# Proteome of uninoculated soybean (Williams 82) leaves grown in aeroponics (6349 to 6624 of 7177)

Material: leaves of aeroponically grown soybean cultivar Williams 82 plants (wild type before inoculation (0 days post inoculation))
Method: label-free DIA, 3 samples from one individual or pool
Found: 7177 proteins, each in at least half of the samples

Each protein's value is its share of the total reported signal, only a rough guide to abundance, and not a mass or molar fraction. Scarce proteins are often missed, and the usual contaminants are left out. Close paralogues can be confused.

| Rank | Gene or accession | Accession | Description | Amount (ppm) | Found in |
| --- | --- | --- | --- | --- | --- |
| 6349 | GLYMA_01G033300 | A0A0R0L5W8 | ADP-ribosyl cyclase/cyclic ADP-ribose hydrolase | 8.2 | 2/3 |
| 6350 | LOC100797925 | I1KZW7 | Pyrophosphate--fructose 6-phosphate 1-phosphotransferase subunit beta | 8.2 | 2/3 |
| 6351 | LOC100791465 | K7N422 | Protein-tyrosine-phosphatase PTP1 | 8.2 | 3/3 |
| 6352 | LOC100799891 | I1LI12 | Transcription initiation factor TFIID subunit 14b | 8.1 | 2/3 |
| 6353 | GLYMA_10G209800 | K7LKL7 | Phenylalanine ammonia-lyase | 8.1 | 3/3 |
| 6354 | A0A0R0JMN5 | A0A0R0JMN5 | DUF668 domain-containing protein | 8.1 | 3/3 |
| 6355 | LOC100794090 | A0A0R0ECH7 | Exocyst complex component SEC5 | 8.1 | 3/3 |
| 6356 | LOC100817321 | I1LGB8 | non-specific serine/threonine protein kinase | 8.1 | 3/3 |
| 6357 | LOC100782461 | I1KD84 | RecQ mediated genome instability protein 1 OB-fold domain-containing protein | 8.1 | 3/3 |
| 6358 | I1KXM3 | I1KXM3 | Histone deacetylase interacting domain-containing protein | 8.1 | 3/3 |
| 6359 | GLYMA_15G161100 | A0A0R0G1M5 | Secondary thiamine-phosphate synthase enzyme | 8.1 | 3/3 |
| 6360 | A0A0R0G146 | A0A0R0G146 | Maf-like protein | 8.1 | 3/3 |
| 6361 | A0A0R0K729 | A0A0R0K729 | TFIIF beta subunit HTH domain-containing protein | 8.1 | 2/3 |
| 6362 | LOC100786723 | K7L2W3 | Phosphoinositide phosphatase SAC9 | 8.1 | 3/3 |
| 6363 | C6TC78 | C6TC78 | Derlin | 8.1 | 2/3 |
| 6364 | LOC100812215 | K7M042 | CCR4-NOT transcription complex subunit 10 | 8.1 | 3/3 |
| 6365 | A0A0R0IVH2 | A0A0R0IVH2 | Disease resistance protein RPM1 | 8.1 | 3/3 |
| 6366 | GLYMA_06G188000 | I1KCM4 | 5-formyltetrahydrofolate cyclo-ligase | 8 | 3/3 |
| 6367 | I1JRY6 | I1JRY6 | Jasmonic acid-amido synthetase JAR1 | 8 | 2/3 |
| 6368 | GLYMA_03G099800 | A0A368UIE2 | LisH domain-containing protein | 8 | 3/3 |
| 6369 | LOC100808739 | I1LFA4 | EF-hand domain-containing protein | 8 | 3/3 |
| 6370 | GLYMA_12G090500 | I1LRH8 | F1F0-ATPase inhibitor protein | 8 | 3/3 |
| 6371 | GLYMA_15G083300 | A0A368UH41 | TOG domain-containing protein | 8 | 3/3 |
| 6372 | LOC100527837 | C6T5K6 | CRAL-TRIO domain-containing protein | 8 | 3/3 |
| 6373 | GLYMA_14G088800 | I1J462 | Uncharacterized protein | 8 | 2/3 |
| 6374 | LOC100807022 | I1JXU9 | Cation-transporting ATPase | 8 | 3/3 |
| 6375 | LOC100795965 | K7K840 | DYW domain-containing protein | 8 | 2/3 |
| 6376 | C6SVF2 | C6SVF2 | Ribonucloprotein | 8 | 3/3 |
| 6377 | LOC100526981 | I1L1V2 | RED-like N-terminal domain-containing protein | 7.9 | 3/3 |
| 6378 | K7N3E0 | K7N3E0 | Gnk2-homologous domain-containing protein | 7.9 | 3/3 |
| 6379 | LOC100781227 | A0A0R0J569 | RRM domain-containing protein | 7.9 | 3/3 |
| 6380 | GLYMA_15G223900 | I1MII7 | NADH:flavin oxidoreductase/NADH oxidase N-terminal domain-containing protein | 7.9 | 3/3 |
| 6381 | AAH2 | I1L153 | Allantoate deiminase 2 | 7.9 | 3/3 |
| 6382 | GLYMA_13G366300 | K7M3Y8 | J domain-containing protein | 7.9 | 3/3 |
| 6383 | LOC100779575 | I1LP26 | DNA topoisomerase I | 7.9 | 3/3 |
| 6384 | LOC100806600 | I1L7H1 | Methyltransferase | 7.9 | 3/3 |
| 6385 | LOC100810419 | I1K910 | Uncharacterized protein | 7.9 | 3/3 |
| 6386 | C6F121 | C6F121 | Fe2OG dioxygenase domain-containing protein | 7.9 | 3/3 |
| 6387 | LOC100790586 | I1NGX0 | Methyltransferase-like protein 1 | 7.9 | 3/3 |
| 6388 | LOC100786385 | I1KJB0 | Phosphotransferase | 7.9 | 3/3 |
| 6389 | GLYMA_20G054600 | A0A0R0EGZ2 | ubiquitinyl hydrolase 1 | 7.9 | 3/3 |
| 6390 | I1M6K8 | I1M6K8 | Calponin-homology (CH) domain-containing protein | 7.9 | 2/3 |
| 6391 | LOC106794116 | I1KB01 | RRM domain-containing protein | 7.9 | 2/3 |
| 6392 | C6TI75 | C6TI75 | mannose-1-phosphate guanylyltransferase | 7.9 | 3/3 |
| 6393 | LOC100777145 | I1KPN4 | Glutamine-dependent NAD(+) synthetase | 7.8 | 3/3 |
| 6394 | GLYMA_13G266100 | I1M2X3 | non-specific serine/threonine protein kinase | 7.8 | 3/3 |
| 6395 | GLYMA_03G032700 | A0A0R0KM12 | Glycosyltransferase | 7.8 | 2/3 |
| 6396 | GLYMA_02G307500 | I1JJS7 | Uncharacterized protein | 7.8 | 3/3 |
| 6397 | SOD1 | Q7M1R5 | Superoxide dismutase [Cu-Zn] | 7.8 | 3/3 |
| 6398 | LOC100809336 | I1K195 | Single-stranded DNA-binding protein | 7.8 | 3/3 |
| 6399 | GLYMA_12G072500 | K7LTH7 | arogenate dehydratase | 7.8 | 3/3 |
| 6400 | LOC100809559 | K7KW48 | RNA helicase | 7.8 | 3/3 |
| 6401 | A0A0R0K1V2 | A0A0R0K1V2 | Fe2OG dioxygenase domain-containing protein | 7.8 | 3/3 |
| 6402 | I1MUC0 | I1MUC0 | Mediator of RNA polymerase II transcription subunit 17 | 7.7 | 3/3 |
| 6403 | LOC100779938 | A0A0R0KMT0 | CBM20 domain-containing protein | 7.7 | 2/3 |
| 6404 | LOC100788174 | I1MDX7 | Protein EXORDIUM-like 2 | 7.7 | 3/3 |
| 6405 | I1K363 | I1K363 | 3'(2'),5'-bisphosphate nucleotidase | 7.7 | 3/3 |
| 6406 | LOC100795243 | I1JAN1 | NERD domain-containing protein | 7.7 | 3/3 |
| 6407 | LOC100818625 | I1K8L2 | Rieske domain-containing protein | 7.7 | 3/3 |
| 6408 | LOC100818959 | I1LX78 | TH1 domain-containing protein | 7.7 | 3/3 |
| 6409 | I1JTT1 | I1JTT1 | RRM domain-containing protein | 7.7 | 2/3 |
| 6410 | A0A0R0IB96 | A0A0R0IB96 | NBS-LRR type disease resistance protein | 7.7 | 2/3 |
| 6411 | A0A0R0IGW5 | A0A0R0IGW5 | Ribosome control protein 1 domain-containing protein | 7.7 | 3/3 |
| 6412 | I1JTH5 | I1JTH5 | RRM domain-containing protein | 7.7 | 3/3 |
| 6413 | LOC100792113 | I1JFD2 | BSD domain-containing protein | 7.7 | 3/3 |
| 6414 | GLYMA_02G311300 | K7KBT7 | EF-hand domain-containing protein | 7.7 | 3/3 |
| 6415 | LOC100806057 | I1L537 | RNA helicase | 7.7 | 3/3 |
| 6416 | LOC100784003 | K7LLJ2 | Phosphatidylinositol-3,4,5-trisphosphate 3-phosphatase | 7.7 | 3/3 |
| 6417 | A0A0R0EZX5 | A0A0R0EZX5 | Naphthoate synthase | 7.7 | 2/3 |
| 6418 | GLYMA_04G248700 | I1JZ51 | Peptidase A1 domain-containing protein | 7.7 | 3/3 |
| 6419 | K7KRK2 | K7KRK2 | Small ribosomal subunit protein bS18c | 7.7 | 3/3 |
| 6420 | GLYMA_19G168300 | A0A0R0EYT8 | TmcB/TmcC TPR repeats domain-containing protein | 7.7 | 3/3 |
| 6421 | LOC100777029 | I1L7U6 | Photolyase/cryptochrome alpha/beta domain-containing protein | 7.7 | 3/3 |
| 6422 | LOC100782808 | I1JZI4 | RRM domain-containing protein | 7.6 | 3/3 |
| 6423 | I1LRK7 | I1LRK7 | FAD/NAD(P)-binding domain-containing protein | 7.6 | 3/3 |
| 6424 | LOC100778616 | K7MMN7 | L-gulonolactone oxidase | 7.6 | 2/3 |
| 6425 | LOC100796573 | I1K529 | CBS domain-containing protein | 7.6 | 3/3 |
| 6426 | GLYMA_18G129200 | K7MRR2 | Phospholipid-transporting ATPase | 7.6 | 3/3 |
| 6427 | LOC100812566 | A0A0R0JY10 | Iron-sulfur cluster assembly protein | 7.6 | 3/3 |
| 6428 | C6TAH6 | C6TAH6 | Uncharacterized protein | 7.6 | 3/3 |
| 6429 | GLYMA_11G250500 | I1LN79 | REF/SRPP-like protein | 7.6 | 3/3 |
| 6430 | I1K4H1 | I1K4H1 | Protein SCAI | 7.6 | 3/3 |
| 6431 | A0A0R0GAR9 | A0A0R0GAR9 | HTH myb-type domain-containing protein | 7.6 | 3/3 |
| 6432 | LOC100801853 | I1LMQ7 | Nucleoporin Nup88 | 7.6 | 3/3 |
| 6433 | A0A0R0LHZ7 | A0A0R0LHZ7 | non-specific serine/threonine protein kinase | 7.6 | 3/3 |
| 6434 | I1MLC9 | I1MLC9 | Serine aminopeptidase S33 domain-containing protein | 7.6 | 3/3 |
| 6435 | LOC100777592 | K7LTN0 | ABC transporter domain-containing protein | 7.6 | 3/3 |
| 6436 | C6T2E9 | C6T2E9 | J domain-containing protein | 7.6 | 3/3 |
| 6437 | LOC100305720 | C6SWD0 | LIM zinc-binding domain-containing protein | 7.6 | 3/3 |
| 6438 | A0A0R0L8J5 | A0A0R0L8J5 | Protein CHUP1, chloroplastic | 7.6 | 3/3 |
| 6439 | LOC100816554 | I1J846 | SH3 domain-containing protein | 7.6 | 2/3 |
| 6440 | GLYMA_11G120300 | I1LJG4 | Dolichyl-diphosphooligosaccharide--protein glycosyltransferase 48 kDa subunit | 7.6 | 3/3 |
| 6441 | A0A0R0INV4 | A0A0R0INV4 | Phosphoglycerate mutase-like protein 1 | 7.6 | 3/3 |
| 6442 | A0A0R0ENP5 | A0A0R0ENP5 | Homeobox-leucine zipper protein ANTHOCYANINLESS 2 | 7.5 | 3/3 |
| 6443 | LOC100805929 | I1JLR6 | Uncharacterized protein | 7.5 | 3/3 |
| 6444 | LOC100781018 | I1LVJ3 | PCI domain-containing protein | 7.5 | 3/3 |
| 6445 | I1KLC1 | I1KLC1 | PB1 domain-containing protein | 7.5 | 3/3 |
| 6446 | GLYMA_08G024200 | A0A0R0IFS8 | DEK-C domain-containing protein | 7.5 | 3/3 |
| 6447 | I1KMU8 | I1KMU8 | Two-component response regulator | 7.5 | 3/3 |
| 6448 | C6TAM5 | C6TAM5 | Mitogen-activated protein kinase | 7.5 | 3/3 |
| 6449 | A0A0R0JPW8 | A0A0R0JPW8 | NADP-dependent oxidoreductase domain-containing protein | 7.5 | 3/3 |
| 6450 | LOC100802590 | I1LV52 | Multiple organellar RNA editing factor 8, chloroplastic/mitochondrial | 7.5 | 3/3 |
| 6451 | A0A0R0LDD3 | A0A0R0LDD3 | Xyloglucan endotransglucosylase/hydrolase | 7.5 | 3/3 |
| 6452 | A0A0R0EHA2 | A0A0R0EHA2 | GCF C-terminal domain-containing protein | 7.5 | 3/3 |
| 6453 | GLYMA_13G290700 | I1M3L8 | phosphoenolpyruvate carboxylase | 7.5 | 3/3 |
| 6454 | LOC100775298 | C6TFN5 | GTP-binding nuclear protein | 7.5 | 3/3 |
| 6455 | LOC100784929 | C6TDH4 | Phosphatidic acid phosphatase type 2/haloperoxidase domain-containing protein | 7.5 | 3/3 |
| 6456 | LOC100781137 | C6T903 | NADP-dependent oxidoreductase domain-containing protein | 7.5 | 3/3 |
| 6457 | LOC100776243 | K7KYT9 | Uncharacterized protein | 7.5 | 2/3 |
| 6458 | A0A0R0KH31 | A0A0R0KH31 | Receptor-like serine/threonine-protein kinase | 7.4 | 3/3 |
| 6459 | LOC100803464 | I1LS05 | LanC-like protein GCL2 | 7.4 | 3/3 |
| 6460 | LOC100788592 | I1L9J7 | Late embryogenesis abundant protein LEA-2 subgroup domain-containing protein | 7.4 | 2/3 |
| 6461 | I1KXN8 | I1KXN8 | Dentin sialophosphoprotein-like | 7.4 | 3/3 |
| 6462 | GLYMA_14G062100 | A0A0R0G9U2 | Coronatine-insensitive protein 1 | 7.4 | 3/3 |
| 6463 | LOC100802207 | I1JNB6 | ABC transporter domain-containing protein | 7.4 | 2/3 |
| 6464 | LOC100799648 | I1L3J2 | Ribosomal protein S11 | 7.4 | 2/3 |
| 6465 | LOC100809667 | C6T891 | Uncoupling protein | 7.4 | 2/3 |
| 6466 | LOC100306208 | I1KQY5 | Golgi apparatus membrane protein TVP15 | 7.4 | 3/3 |
| 6467 | LOC100818552 | I1N516 | CYTH domain-containing protein | 7.4 | 3/3 |
| 6468 | K7KQC0 | K7KQC0 | C2H2-type domain-containing protein | 7.4 | 3/3 |
| 6469 | GLYMA_14G201800 | I1MBJ1 | Peroxidase | 7.3 | 2/3 |
| 6470 | LOC100806517 | A0A0R0JTC5 | Nuclear pore complex protein NUP214 | 7.3 | 3/3 |
| 6471 | GLYMA_07G042000 | A0A0R0J9X6 | Nuclear pore complex protein | 7.3 | 3/3 |
| 6472 | LOC100782862 | I1MJ53 | Ribosomal protein L1 | 7.3 | 3/3 |
| 6473 | LOC100812756 | I1LYB7 | Pectinesterase | 7.3 | 2/3 |
| 6474 | GLYMA_08G099500 | I1KRW6 | C3HC-type domain-containing protein | 7.3 | 3/3 |
| 6475 | GLYMA_01G238300 | K7K5J5 | PHD-type domain-containing protein | 7.3 | 3/3 |
| 6476 | A0A0R0KFY8 | A0A0R0KFY8 | ubiquitinyl hydrolase 1 | 7.3 | 3/3 |
| 6477 | LOC100814116 | I1LEH0 | Thioredoxin domain-containing protein | 7.3 | 3/3 |
| 6478 | LOC100777680 | I1KY47 | Spermidine hydroxycinnamoyl transferase | 7.3 | 2/3 |
| 6479 | I1J4Z4 | I1J4Z4 | Bromodomain associated domain-containing protein | 7.3 | 2/3 |
| 6480 | I1KMA2 | I1KMA2 | Uncharacterized protein | 7.2 | 2/3 |
| 6481 | GLYMA_08G224500 | A0A0R4J3Y6 | AAA+ ATPase domain-containing protein | 7.2 | 3/3 |
| 6482 | A0A0R0FTE8 | A0A0R0FTE8 | DNA-binding protein RHL1 | 7.2 | 2/3 |
| 6483 | LOC100803282 | I1JUC2 | ENTH domain-containing protein | 7.2 | 3/3 |
| 6484 | I1N4F1 | I1N4F1 | RRM domain-containing protein | 7.2 | 2/3 |
| 6485 | LOC100804610 | A0A0R0IIN5 | Helicase ATP-binding domain-containing protein | 7.2 | 3/3 |
| 6486 | GLYMA_20G249400 | I1NJF1 | Amidohydrolase-related domain-containing protein | 7.2 | 2/3 |
| 6487 | LOC100788521 | I1KIQ6 | AAA+ ATPase domain-containing protein | 7.2 | 3/3 |
| 6488 | LOC100786131 | K7MYA7 | Uncharacterized protein | 7.2 | 3/3 |
| 6489 | LOC100783167 | I1NHZ1 | Uncharacterized protein | 7.2 | 3/3 |
| 6490 | GLYMA_10G167800 | I1LBS5 | Ammonium transporter | 7.2 | 2/3 |
| 6491 | I1JG92 | I1JG92 | Glycosyltransferase STELLO1 | 7.2 | 3/3 |
| 6492 | LOC100793152 | K7K9K2 | Virilizer N-terminal domain-containing protein | 7.2 | 3/3 |
| 6493 | GLYMA_16G080700 | I1MM35 | Uncharacterized protein | 7.2 | 2/3 |
| 6494 | I1MZ89 | I1MZ89 | Folylpolyglutamate synthase | 7.1 | 3/3 |
| 6495 | SNF5 | D7RJ53 | Chromatin structure-remodeling complex protein BSH-like | 7.1 | 2/3 |
| 6496 | A0A0R0GVX7 | A0A0R0GVX7 | Cns1/TTC4 wheel domain-containing protein | 7.1 | 3/3 |
| 6497 | LOC100779358 | I1LIR1 | Protein arginine methyltransferase NDUFAF7 | 7.1 | 3/3 |
| 6498 | K7K8A1 | K7K8A1 | K Homology domain-containing protein | 7.1 | 2/3 |
| 6499 | LOC100526913 | C6T2Q7 | Mal d 1-associated protein | 7.1 | 3/3 |
| 6500 | LOC100813259 | I1LH45 | BSD domain-containing protein | 7.1 | 3/3 |
| 6501 | LOC100794094 | I1NJ40 | Pre-mRNA-splicing factor 38 | 7.1 | 3/3 |
| 6502 | A0A0R0L9N3 | A0A0R0L9N3 | AMP deaminase | 7.1 | 3/3 |
| 6503 | LOC100305404 | C6ZRR4 | NAK-type protein kinase | 7.1 | 3/3 |
| 6504 | GLYMA_07G237800 | I1KMP4 | GPN-loop GTPase | 7.1 | 2/3 |
| 6505 | LOC100819623 | I1LEY1 | Protein phosphatase 2A structural subunit | 7.1 | 3/3 |
| 6506 | LOC100796541 | I1NBP5 | Glucose-6-phosphate 1-dehydrogenase | 7.1 | 3/3 |
| 6507 | I1JB12 | I1JB12 | Histone deacetylase | 7.1 | 2/3 |
| 6508 | GLYMA_15G113900 | I1MFM6 | Uncharacterized protein | 7.1 | 3/3 |
| 6509 | A0A0R0KNJ7 | A0A0R0KNJ7 | U1-type domain-containing protein | 7.1 | 3/3 |
| 6510 | LOC100527886 | I1MVC1 | Methyltransferase | 7.1 | 2/3 |
| 6511 | LOC100793128 | I1L2U8 | Uncharacterized protein | 7 | 3/3 |
| 6512 | LOC100814010 | I1LZF7 | Ribosome production factor 2 homolog | 7 | 3/3 |
| 6513 | I1L397 | I1L397 | Protein phosphatase inhibitor 2 | 7 | 2/3 |
| 6514 | LOC100815577 | K7LTX3 | Coiled-coil domain-containing protein R3HCC1L | 7 | 2/3 |
| 6515 | GLYMA_02G219700 | I1JH58 | AB hydrolase-1 domain-containing protein | 7 | 3/3 |
| 6516 | LOC100803142 | K7M2H1 | Chorein N-terminal domain-containing protein | 7 | 3/3 |
| 6517 | GLYMA_14G140400 | I1M9X1 | Two-on-two hemoglobin-3 | 7 | 3/3 |
| 6518 | LOC100806128 | I1JUQ6 | tRNA (guanine-N(7)-)-methyltransferase | 7 | 3/3 |
| 6519 | LOC100306388 | C6SZ62 | RNA polymerase II subunit A C-terminal domain phosphatase SSU72 | 6.9 | 3/3 |
| 6520 | LOC100783509 | K7KI34 | Calcium-transporting ATPase | 6.9 | 3/3 |
| 6521 | GLYMA_18G251300 | A0A0R4J5Y4 | Uncharacterized protein | 6.9 | 3/3 |
| 6522 | LOC100791989 | I1NGT2 | Low-temperature-induced 65 kDa protein | 6.9 | 2/3 |
| 6523 | I1KWF6 | I1KWF6 | NTF2 domain-containing protein | 6.9 | 3/3 |
| 6524 | LOC100799377 | I1N761 | Suppressor of forked domain-containing protein | 6.9 | 2/3 |
| 6525 | LOC100305693 | I1J825 | MOB kinase activator-like 1A | 6.9 | 3/3 |
| 6526 | LOC100784758 | I1LQ27 | Putative rRNA methyltransferase | 6.9 | 2/3 |
| 6527 | LOC100527411 | C6T491 | Uncharacterized protein | 6.9 | 2/3 |
| 6528 | LOC100778935 | I1KUU0 | Uncharacterized protein | 6.9 | 2/3 |
| 6529 | A0A0R0JD18 | A0A0R0JD18 | NusB/RsmB/TIM44 domain-containing protein | 6.9 | 3/3 |
| 6530 | LOC100801044 | I1KIW2 | eIF-2B GDP-GTP exchange factor subunit beta | 6.9 | 3/3 |
| 6531 | I1MDJ7 | I1MDJ7 | Homeobox domain-containing protein | 6.9 | 2/3 |
| 6532 | LOC100799271 | C6T7E0 | Uncharacterized protein | 6.9 | 3/3 |
| 6533 | LOC100796817 | K7MI53 | Cleavage and polyadenylation specificity factor subunit 2 | 6.9 | 2/3 |
| 6534 | LOC100816083 | I1JRC3 | AB hydrolase-1 domain-containing protein | 6.8 | 3/3 |
| 6535 | A0A0R0KDY5 | A0A0R0KDY5 | WPP domain-interacting protein | 6.8 | 3/3 |
| 6536 | LOC100795907 | I1M687 | RRM domain-containing protein | 6.8 | 3/3 |
| 6537 | LOC100803715 | I1MDQ3 | Plastid lipid-associated protein/fibrillin conserved domain-containing protein | 6.8 | 2/3 |
| 6538 | LOC606297 | I1KS58 | Methanethiol oxidase | 6.8 | 3/3 |
| 6539 | K7LY64 | K7LY64 | NAD kinase 2 | 6.8 | 3/3 |
| 6540 | A0A0R0GL56 | A0A0R0GL56 | AAA+ ATPase domain-containing protein | 6.8 | 3/3 |
| 6541 | A0A0R0HWC7 | A0A0R0HWC7 | DNA topoisomerase | 6.8 | 2/3 |
| 6542 | LOC100817424 | I1MKC8 | Starch synthase, chloroplastic/amyloplastic | 6.8 | 3/3 |
| 6543 | LOC100818149 | I1MWJ3 | Selenoprotein H | 6.8 | 3/3 |
| 6544 | LOC100788536 | I1KPP1 | Protein kinase domain-containing protein | 6.7 | 3/3 |
| 6545 | GLYMA_13G184900 | A0A0R0GQE7 | Disease resistance RPP13-like protein 1 | 6.7 | 2/3 |
| 6546 | GLYMA_12G226400 | I1LV30 | Uncharacterized protein | 6.7 | 3/3 |
| 6547 | GBP | P93159 | Glucan endo-1,3-beta-D-glucosidase | 6.7 | 3/3 |
| 6548 | RNA polymerase II | I1K337 | DNA-directed RNA polymerase subunit | 6.7 | 3/3 |
| 6549 | LOC100781040 | I1MB76 | O-fucosyltransferase family protein | 6.7 | 3/3 |
| 6550 | K7LB21 | K7LB21 | SUI1 domain-containing protein | 6.7 | 3/3 |
| 6551 | GLYMA_02G045100 | A0A0R0KZS8 | Peptidase A1 domain-containing protein | 6.7 | 3/3 |
| 6552 | LOC100811906 | I1L3J8 | 1-aminocyclopropane-1-carboxylate synthase | 6.7 | 2/3 |
| 6553 | LOC100780332 | K7M9W4 | PB1 domain-containing protein | 6.7 | 2/3 |
| 6554 | A0A0R0H0D5 | A0A0R0H0D5 | Methyltransferase | 6.7 | 3/3 |
| 6555 | LOC100787917 | I1N614 | AAA+ ATPase domain-containing protein | 6.7 | 3/3 |
| 6556 | GLYMA_15G010900 | I1MCI6 | Uncharacterized protein | 6.7 | 2/3 |
| 6557 | A0A0R4J4E6 | A0A0R4J4E6 | J domain-containing protein | 6.7 | 3/3 |
| 6558 | A0A0R0IFL7 | A0A0R0IFL7 | Mitogen-activated protein kinase | 6.7 | 2/3 |
| 6559 | LOC100794352 | I1KQB7 | Nucleoporin Nup133/Nup155-like N-terminal domain-containing protein | 6.7 | 3/3 |
| 6560 | LOC100816915 | I1L486 | polynucleotide adenylyltransferase | 6.7 | 2/3 |
| 6561 | LOC100797543 | I1L1Q6 | Subtilisin-like protease | 6.6 | 3/3 |
| 6562 | GSTU60 | I1N2P6 | glutathione transferase | 6.6 | 2/3 |
| 6563 | A0A0R0J8X8 | A0A0R0J8X8 | peptidylprolyl isomerase | 6.6 | 3/3 |
| 6564 | LOC100816831 | K7LX83 | RRM domain-containing protein | 6.6 | 3/3 |
| 6565 | LOC100305685 | C6SW75 | EF-hand domain-containing protein | 6.6 | 3/3 |
| 6566 | LOC100809385 | I1KNS5 | dynamin GTPase | 6.6 | 2/3 |
| 6567 | I1JHM9 | I1JHM9 | Root phototropism protein 2 | 6.6 | 2/3 |
| 6568 | LOC100527748 | C6T5A5 | Ubiquitin-fold modifier-conjugating enzyme 1 | 6.6 | 3/3 |
| 6569 | LOC100810456 | I1MEB0 | Suppressor of forked domain-containing protein | 6.6 | 2/3 |
| 6570 | GLYMA_12G013100 | A0A0R4J4G9 | SHSP domain-containing protein | 6.6 | 2/3 |
| 6571 | GLYMA_01G149900 | I1J838 | Uncharacterized protein | 6.6 | 2/3 |
| 6572 | HAL3A | C6SZ50 | Phosphopantothenoylcysteine decarboxylase HAL3a | 6.6 | 3/3 |
| 6573 | LOC100794515 | I1KTE1 | Cellulose synthase | 6.6 | 2/3 |
| 6574 | LOC100801229 | I1MDR5 | Pinin/SDK/MemA protein domain-containing protein | 6.6 | 3/3 |
| 6575 | LOC100817569 | A0A0R0JNT0 | C2H2-type domain-containing protein | 6.6 | 3/3 |
| 6576 | LOC100780958 | C6TKX1 | t-SNARE coiled-coil homology domain-containing protein | 6.6 | 3/3 |
| 6577 | A0A0R0F1K8 | A0A0R0F1K8 | Pectin acetylesterase | 6.6 | 2/3 |
| 6578 | GLYMA_11G165000 | A0A0R0HI47 | Transcription initiation factor TFIID subunit 15b | 6.6 | 3/3 |
| 6579 | LOC100789660 | A0A0R0EVI2 | Ketoreductase domain-containing protein | 6.6 | 3/3 |
| 6580 | A0A0R0JDV8 | A0A0R0JDV8 | AB hydrolase-1 domain-containing protein | 6.6 | 3/3 |
| 6581 | A0A0R0GWU7 | A0A0R0GWU7 | Dolichol-phosphate mannosyltransferase subunit 1 | 6.6 | 3/3 |
| 6582 | GLYMA_18G002000 | I1MYA1 | RRM domain-containing protein | 6.5 | 3/3 |
| 6583 | I1KBX5 | I1KBX5 | B-like cyclin | 6.5 | 3/3 |
| 6584 | HDT1 | C6TC87 | C2H2-type domain-containing protein | 6.5 | 3/3 |
| 6585 | GLYMA_09G018900 | A0A0R0I2G1 | non-specific serine/threonine protein kinase | 6.5 | 3/3 |
| 6586 | I1KNP5 | I1KNP5 | Endoglucanase | 6.5 | 2/3 |
| 6587 | I1N0A5 | I1N0A5 | RRM domain-containing protein | 6.5 | 3/3 |
| 6588 | GLYMA_17G053800 | I1MSG2 | Nucleosome assembly protein | 6.5 | 2/3 |
| 6589 | LOC100780669 | A0A0R0JUQ7 | Bromo domain-containing protein | 6.5 | 3/3 |
| 6590 | K7L1P2 | K7L1P2 | Leucine-rich repeat-containing N-terminal plant-type domain-containing protein | 6.5 | 2/3 |
| 6591 | GLYMA_09G277800 | I1L738 | Peroxidase | 6.5 | 3/3 |
| 6592 | GLYMA_09G186500 | I1L4E0 | Cytochrome P450 | 6.5 | 3/3 |
| 6593 | A0A0R0F3P0 | A0A0R0F3P0 | eIF-2B GDP-GTP exchange factor subunit alpha | 6.5 | 3/3 |
| 6594 | A0A0R0GRZ4 | A0A0R0GRZ4 | Inosine/uridine-preferring nucleoside hydrolase domain-containing protein | 6.5 | 3/3 |
| 6595 | LOC100794619 | I1JTW3 | Abscisic acid receptor PYL2 | 6.5 | 2/3 |
| 6596 | LOC100805177 | C6TIW5 | RRM domain-containing protein | 6.5 | 3/3 |
| 6597 | GLYMA_13G319500 | K7MJZ7 | Nucleoplasmin-like domain-containing protein | 6.4 | 3/3 |
| 6598 | LOC100499925 | C6SY81 | NADH dehydrogenase [ubiquinone] 1 alpha subcomplex subunit 6 | 6.4 | 3/3 |
| 6599 | Pht1-10 | E8Z9A4 | Phosphate transporter1-6 | 6.4 | 3/3 |
| 6600 | A0A0R0IQR6 | A0A0R0IQR6 | GBF-interacting protein 1 N-terminal domain-containing protein | 6.4 | 3/3 |
| 6601 | LOC100802164 | I1J5B0 | AP-1 complex subunit gamma | 6.4 | 3/3 |
| 6602 | LOC100811036 | I1L1B8 | PUM-HD domain-containing protein | 6.4 | 3/3 |
| 6603 | A0A368UHP9 | A0A368UHP9 | C2 domain-containing protein | 6.4 | 2/3 |
| 6604 | LOC100798087 | K7KBF1 | BP28 C-terminal domain-containing protein | 6.3 | 2/3 |
| 6605 | LOC100805585 | K7KLB5 | CRAL-TRIO domain-containing protein | 6.3 | 2/3 |
| 6606 | I1LD36 | I1LD36 | EF-hand domain-containing protein | 6.3 | 3/3 |
| 6607 | LOC100813062 | I1NAV1 | Trafficking protein particle complex subunit 8 | 6.3 | 2/3 |
| 6608 | GLYMA_02G146600 | I1JF97 | NF-kappa-B-activating protein C-terminal domain-containing protein | 6.3 | 2/3 |
| 6609 | LOC100790626 | A0A0R0GUV6 | Large ribosomal subunit protein bL12 C-terminal domain-containing protein | 6.3 | 2/3 |
| 6610 | LOC100305975 | C6SXF0 | 30S ribosomal protein S9, chloroplastic | 6.3 | 3/3 |
| 6611 | I1KNI2 | I1KNI2 | Uncharacterized protein | 6.3 | 3/3 |
| 6612 | LOC100792095 | I1KZW3 | Uncharacterized protein | 6.3 | 3/3 |
| 6613 | GLYMA_01G118400 | A0A0R0L9M6 | non-specific serine/threonine protein kinase | 6.3 | 3/3 |
| 6614 | LOC100789623 | I1MWT3 | Uncharacterized protein | 6.3 | 2/3 |
| 6615 | I1LU04 | I1LU04 | J domain-containing protein | 6.3 | 3/3 |
| 6616 | LOC100782970 | A0A0R0JRI6 | Fe2OG dioxygenase domain-containing protein | 6.3 | 3/3 |
| 6617 | GLYMA_05G022200 | A0A0R0K0U9 | Clp R domain-containing protein | 6.3 | 3/3 |
| 6618 | GLYMA_19G141100 | I1N920 | Remorin C-terminal domain-containing protein | 6.2 | 2/3 |
| 6619 | LOC100816880 | I1KUQ6 | Lipoxygenase | 6.2 | 2/3 |
| 6620 | LOC100779171 | I1MZ51 | Coronatine-insensitive protein 1 | 6.2 | 3/3 |
| 6621 | LOC100795585 | A0A0R0FN05 | Gamma-tubulin complex component | 6.2 | 3/3 |
| 6622 | A0A0R0KS44 | A0A0R0KS44 | Ubiquitin carboxyl-terminal hydrolase | 6.2 | 3/3 |
| 6623 | GLYMA_20G057600 | A0A368UG83 | FAD-binding FR-type domain-containing protein | 6.2 | 3/3 |
| 6624 | A0A0R0IXM5 | A0A0R0IXM5 | Biogenesis of lysosome-related organelles complex 1 subunit 7 | 6.2 | 2/3 |